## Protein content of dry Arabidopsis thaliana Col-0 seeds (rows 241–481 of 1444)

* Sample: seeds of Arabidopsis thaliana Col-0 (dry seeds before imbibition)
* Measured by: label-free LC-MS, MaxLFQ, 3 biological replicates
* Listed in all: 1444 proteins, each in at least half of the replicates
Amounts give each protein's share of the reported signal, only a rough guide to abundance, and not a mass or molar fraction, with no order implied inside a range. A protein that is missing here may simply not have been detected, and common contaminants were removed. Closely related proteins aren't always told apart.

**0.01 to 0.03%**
* AAO1 Indole-3-acetaldehyde oxidase
* AIG2LA AIG2-like protein A
* AIM1 Peroxisomal fatty acid beta-oxidation multifunctional protein AIM1
* APSE Alpha-galactosidase
* ARPN Basic blue protein
* ASP1 Aspartate aminotransferase, mitochondrial
* At1g07080 At1g07080/F10K1_15
* At1g09640 Probable elongation factor 1-gamma 1
* At1g32060 Phosphoribulokinase, chloroplastic
* At1g50380 Prolyl endopeptidase
* AT1G56340 Calreticulin-1
* At1g62000 UPF0540 protein At1g62000
* At1g62080 UPF0540 protein At1g62080
* At1g66430 Probable fructokinase-6, chloroplastic
* At2g20420 Succinate--CoA ligase [ADP-forming] subunit beta, mitochondrial
* At2g22230 3-hydroxyacyl-[acyl-carrier-protein] dehydratase
* AT2G24270 NADP-dependent glyceraldehyde-3-phosphate dehydrogenase
* At2g37660 Uncharacterized protein At2g37660, chloroplastic
* AT2G44120 60S ribosomal protein L7-3
* AT3G04920 40S ribosomal protein S24-1
* At3g11930 Adenine nucleotide alpha hydrolases-like superfamily protein
* At3g12390 Nascent polypeptide-associated complex subunit alpha-like protein 1
* At3g16190 Probable inactive nicotinamidase At3g16190
* At3g26720 Alpha-mannosidase At3g26720
* AT3G62030 Peptidyl-prolyl cis-trans isomerase
* AT4G09000 14-3-3-like protein GF14 chi
* At4g12130 Putative transferase At4g12130, mitochondrial
* AT4G13850 Glycine-rich RNA-binding protein 2, mitochondrial
* AT4G31990 Aspartate aminotransferase
* At5g06060 Tropinone reductase homolog At5g06060
* At5g07830 Heparanase-like protein 1
* AT5G11200 DEAD-box ATP-dependent RNA helicase 56
* AT5G18380 40S ribosomal protein S16-3
* AT5G59880 Actin-depolymerizing factor 3
* AT5G65430 14-3-3-like protein GF14 kappa
* At5g66090 Cell wall integrity/stress response component
* ATUSP AT3g53990
* ATX1 Copper transport protein ATX1
* BGAL3 Beta-galactosidase 3
* BGAL6 Beta-galactosidase 6
* BGLC1 Beta-D-glucan exohydrolase-like protein
* BGLU44 Beta-glucosidase 44
* BXL4 Beta-D-xylosidase 4
* CAD1 Probable cinnamyl alcohol dehydrogenase 1
* CAT1 Catalase-1
* CBSCBS2 SNF1-related protein kinase regulatory subunit gamma-1-like
* CPN20 20 kDa chaperonin, chloroplastic
* CPN60 Chaperonin CPN60, mitochondrial
* CPN60A1 Chaperonin 60 subunit alpha 1, chloroplastic
* CPN60B1 Chaperonin 60 subunit beta 1, chloroplastic
* CRT2 Calreticulin-2
* CSP4 Cold shock domain-containing protein 4
* CSY4 Citrate synthase 4, mitochondrial
* CYCLASE1 Cyclase-like protein 1
* ECHIA Probable enoyl-CoA hydratase 1, peroxisomal
* ELF5A-2 Eukaryotic translation initiation factor 5A-2
* ENO1 Enolase 1, chloroplastic
* EXL2 Protein EXORDIUM-like 2
* F18E5.200 AT4g21580/F18E5_200
* FER2 Ferritin-2, chloroplastic
* FLA8 Fasciclin-like arabinogalactan protein 8
* FLR1 Leucine-rich repeat protein FLOR 1
* FUC95A Alpha-L-fucosidase 2
* GDI1 Guanosine nucleotide diphosphate dissociation inhibitor 1
* GGAT2 Glutamate--glyoxylate aminotransferase 2
* GRF10 14-3-3-like protein GF14 epsilon
* GRF2 14-3-3-like protein GF14 omega
* GRF5 14-3-3-like protein GF14 upsilon
* GRXC2 Glutaredoxin-C2
* GSTF9 Glutathione S-transferase F9
* HBP1 At1g17100
* HSP70-8 Heat shock 70 kDa protein 8
* LPD1 Dihydrolipoyl dehydrogenase 1, mitochondrial
* MDAR5 Monodehydroascorbate reductase, chloroplastic/mitochondrial
* MSD1 Superoxide dismutase [Mn] 1, mitochondrial
* MSR4 Peptide methionine sulfoxide reductase A4, chloroplastic
* MXA21.17 Bifunctional inhibitor/lipid-transfer protein/seed storage 2S albumin superfamily protein
* NDPK3 Nucleoside diphosphate kinase III, chloroplastic/mitochondrial
* NIT1 Nitrilase 1
* OBAP2C Oil body-associated protein 2C
* OEP162 Outer envelope pore protein 16-2, chloroplastic
* PAB2 Polyadenylate-binding protein 2
* PAC1 Proteasome subunit alpha type-4-A
* PAE1 Proteasome subunit alpha type-5-A
* PAF1 Proteasome subunit alpha type-1-A
* PBA1 Proteasome subunit beta type-6
* PBF1 Proteasome subunit beta type-1
* PCK1 Phosphoenolpyruvate carboxykinase (ATP) 1
* PDC2 Pyruvate decarboxylase 2
* PDIL1-4 Protein disulfide isomerase-like 1-4
* PGDH1 D-3-phosphoglycerate dehydrogenase 1, chloroplastic
* PGM2 Probable 2,3-bisphosphoglycerate-independent phosphoglycerate mutase 2
* PHOS32 Universal stress protein PHOS32
* PLAT1 PLAT domain-containing protein 1
* PLDALPHA1 Phospholipase D alpha 1
* PMDH1 Malate dehydrogenase 1, peroxisomal
* PME36 Probable pectinesterase/pectinesterase inhibitor 36
* PPDK Pyruvate, phosphate dikinase 1, chloroplastic
* RPL15B Large ribosomal subunit protein eL15y
* RPL17A Large ribosomal subunit protein uL22z
* RPL18AB Large ribosomal subunit protein eL20y
* RPL18B Large ribosomal subunit protein eL18y
* RPL19A Large ribosomal subunit protein eL19x
* RPL22C Large ribosomal subunit protein eL22y
* RPL24B Large ribosomal subunit protein eL24y
* RPL28A Large ribosomal subunit protein eL28z
* RPL30C Large ribosomal subunit protein eL30x
* RPL32A Large ribosomal subunit protein eL32z
* RPL6B Large ribosomal subunit protein eL6y
* RPL7B Large ribosomal subunit protein uL30y
* RPL8A Large ribosomal subunit protein uL2z
* RPP2A Large ribosomal subunit protein P2z
* RPS12A Small ribosomal subunit protein eS12z
* RPS13A Small ribosomal subunit protein uS15z
* RPS17B Small ribosomal subunit protein eS17y
* RPS23B Small ribosomal subunit protein uS12y
* RPS27AC Ubiquitin-ribosomal protein eS31x fusion protein
* RPS28A Small ribosomal subunit protein eS28z/eS28y
* RPS2C Small ribosomal subunit protein uS5x
* RPS3A Small ribosomal subunit protein uS3z
* RPS5A Small ribosomal subunit protein uS7z
* RPS9B Small ribosomal subunit protein uS4z
* RPT6A 26S proteasome regulatory subunit 8 homolog A
* SBT1.4 Subtilisin-like protease SBT1.4
* SBT1.7 Subtilisin-like protease SBT1.7
* SCP2 Sterol carrier protein 2
* SDH Sorbitol dehydrogenase
* SDH1-1 Succinate dehydrogenase [ubiquinone] flavoprotein subunit 1, mitochondrial
* SFGH S-formylglutathione hydrolase
* SKS5 AT1G76160 protein
* STR1 Thiosulfate/3-mercaptopyruvate sulfurtransferase 1, mitochondrial
* SUS3 Sucrose synthase 3
* T12E18_90 AT3g54400/T12E18_90
* THI1 Thiamine thiazole synthase, chloroplastic
* TIM Triosephosphate isomerase, chloroplastic
* TKL-2 Transketolase-2, chloroplastic
* UP3 Stress-response A/B barrel domain-containing protein UP3
* VDAC1 Mitochondrial outer membrane protein porin 1
* VHA-B1 V-type proton ATPase subunit B1
* VTE1 Tocopherol cyclase, chloroplastic
* XERO2 Dehydrin Xero 2

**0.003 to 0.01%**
* AAC1 ADP,ATP carrier protein 1, mitochondrial
* ACLB-2 ATP-citrate synthase beta chain protein 2
* ACX1 Peroxisomal acyl-coenzyme A oxidase 1
* AGAL3 Alpha-galactosidase 3
* AGT2 Alanine--glyoxylate aminotransferase 2 homolog 1, mitochondrial
* AKR4C8 Aldo-keto reductase family 4 member C8
* ALAAT1 Alanine aminotransferase 1, mitochondrial
* ALDH2B4 Aldehyde dehydrogenase family 2 member B4, mitochondrial
* ALDH5F1 Succinate-semialdehyde dehydrogenase, mitochondrial
* ARF2-A ADP-ribosylation factor 2-A
* At1g04560 AWPM-19-like family protein
* AT1G13060 Proteasome subunit beta type-5-A
* At1g16350 Inosine-5'-monophosphate dehydrogenase 2
* At1g23190 Probable phosphoglucomutase, cytoplasmic 1
* At1g29880 Glycine--tRNA ligase, mitochondrial 1
* At1g47980 Desiccation-like protein
* At1g60710 Probable aldo-keto reductase 4
* At1g67280 Probable lactoylglutathione lyase, chloroplastic
* At1g73230 Nascent polypeptide-associated complex subunit beta
* At1g75280 Isoflavone reductase homolog P3
* AT2G14170 Methylmalonate-semialdehyde dehydrogenase [acylating], mitochondrial
* At2g24580 Probable sarcosine oxidase
* AT3G03250 Probable UTP--glucose-1-phosphate uridylyltransferase 2
* AT3G18780 Actin-8
* At3g24170 Glutathione reductase, cytosolic
* AT3G55280 60S ribosomal protein L23a-2
* At4g03200 Catalytics
* At4g13360 3-hydroxyisobutyryl-CoA hydrolase-like protein 3, mitochondrial
* AT4G15000 60S ribosomal protein L27-3
* At4g24830 Argininosuccinate synthase, chloroplastic
* At4g37550 Acetamidase/Formamidase family protein
* At5g08300 Succinate--CoA ligase [ADP-forming] subunit alpha-1, mitochondrial
* AT5G10450 14-3-3-like protein GF14 lambda
* At5g27470 Serine--tRNA ligase, cytoplasmic
* At5g52840 Probable NADH dehydrogenase [ubiquinone] 1 alpha subcomplex subunit 5, mitochondrial
* BIP2 Heat shock 70 kDa protein BIP2
* CCT2 T-complex protein 1 subunit beta
* CCT7 T-complex protein 1 subunit eta
* CSD1 Superoxide dismutase [Cu-Zn] 1
* CSP3 Cold shock domain-containing protein 3
* CYOP Probable cytosolic oligopeptidase A
* CYP20-1 Peptidyl-prolyl cis-trans isomerase CYP20-1
* CYS4 Cysteine proteinase inhibitor 4
* DHAD Dihydroxy-acid dehydratase, chloroplastic
* DJ1B Protein DJ-1 homolog B
* EIF2 protein-synthesizing GTPase
* ELF5A-3 Eukaryotic translation initiation factor 5A-3
* FAP1 Fatty-acid-binding protein 1
* FKBP12 Peptidyl-prolyl cis-trans isomerase FKBP12
* GSTU5 Glutathione S-transferase U5
* HDT2 Histone deacetylase HDT2
* HMGB2 High mobility group B protein 2
* IMPA2 Importin subunit alpha-2
* LTA2 Dihydrolipoyllysine-residue acetyltransferase component 4 of pyruvate dehydrogenase complex, chloroplastic
* MFT Protein MOTHER of FT and TFL1
* MPA24.10 2-oxoglutarate dehydrogenase, mitochondrial
* MSI4 WD-40 repeat-containing protein MSI4
* MXA21.18 Bifunctional inhibitor/lipid-transfer protein/seed storage 2S albumin superfamily protein
* NSP5 Thiohydroximate-O-sulfate sulfur/sulfate-lyase (nitrile-forming) NSP5
* OOP Organellar oligopeptidase A, chloroplastic/mitochondrial
* PAA1 Proteasome subunit alpha type-6-A
* PAG1 Proteasome subunit alpha type-3
* PAP29 Probable inactive purple acid phosphatase 29
* PAP6 Plastid-lipid-associated protein 6, chloroplastic
* POP2 Gamma-aminobutyrate transaminase POP2, mitochondrial
* PPC1 Phosphoenolpyruvate carboxylase 1
* PRS4 Ribose-phosphate pyrophosphokinase 4
* PXG2 Peroxygenase 2
* RAD23D Ubiquitin receptor RAD23d
* RAD52-2 DNA repair RAD52-like protein 2, chloroplastic
* RD19D Probable cysteine protease RD19D
* RPL10A Large ribosomal subunit protein uL16z
* RPL10AA Large ribosomal subunit protein uL1z
* RPL21E Large ribosomal subunit protein eL21x/eL21w
* RPL26A Large ribosomal subunit protein uL24z
* RPL6A Large ribosomal subunit protein eL6z
* RPN1A 26S proteasome non-ATPase regulatory subunit 2 homolog A
* RPS10C Small ribosomal subunit protein eS10x
* RPS21C Small ribosomal subunit protein eS21y
* RPS27A Small ribosomal subunit protein eS27z
* RPS2B Small ribosomal subunit protein uS5y/uS5u/uS5v
* RPS7A Small ribosomal subunit protein eS7z
* RPT3 26S proteasome regulatory subunit 6B homolog
* RPT5A 26S proteasome regulatory subunit 6A homolog A
* SAP1 Eukaryotic aspartyl protease family protein
* SBP1 Selenium-binding protein 1
* SCS Calcium-binding EF-hand family protein
* SKS6 SKU5-similar 6
* SOX Sulfite oxidase
* SSL9 Protein STRICTOSIDINE SYNTHASE-LIKE 9
* STR16 Thiosulfate sulfurtransferase 16, chloroplastic
* THRRS Threonine--tRNA ligase, mitochondrial 1
* TL29 Thylakoid lumenal 29 kDa protein, chloroplastic
* TSBTYPE2 tryptophan synthase
* TUBA4 Tubulin alpha-4 chain
* TUBB3 Tubulin beta-3 chain
* UBP6 Ubiquitin carboxyl-terminal hydrolase 6
* VDAC3 Mitochondrial outer membrane protein porin 3
* VEP1 3-oxo-Delta(4,5)-steroid 5-beta-reductase
* VHA-A V-type proton ATPase catalytic subunit A